# LOC100802336 (Clp R domain-containing protein), Glycine max

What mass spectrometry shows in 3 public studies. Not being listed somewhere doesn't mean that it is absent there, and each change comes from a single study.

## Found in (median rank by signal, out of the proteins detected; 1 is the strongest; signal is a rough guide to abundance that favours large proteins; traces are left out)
- leaf: no. 500 of 7200 (1 study)
- seed: no. 1500 of 3500 (1 study)
- root: no. 2400 of 5500 (1 study)